Equus caballus SLC29A1 (Solute carrier family 29 member 1)

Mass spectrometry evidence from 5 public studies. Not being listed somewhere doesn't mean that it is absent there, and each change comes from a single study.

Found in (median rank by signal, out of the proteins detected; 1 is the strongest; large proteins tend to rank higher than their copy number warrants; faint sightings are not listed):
* articular cartilage; #240 of 3000 (1 study)
* deep digital flexor tendon; #680 of 3900 (1 study)
* superficial digital flexor tendon; #990 of 4600 (1 study)
* left atrium; #1100 of 3100 (1 study)
* common digital extensor tendon; #1400 of 3800 (1 study)
* right atrium; #1600 of 3900 (2 studies, 1100 to 2200)
* left ventricle; #2100 of 3600 (2 studies, 1500 to 2600)
* myofibroblasts; #2000 of 3200 (1 study)
* right ventricle; #2800 of 4600 (1 study)

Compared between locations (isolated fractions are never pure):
* deep digital flexor tendon vs common digital extensor tendon, in Equus caballus: 2.4× higher (n=19)
* superficial digital flexor tendon vs common digital extensor tendon, in Equus caballus: 1.5× higher (n=19)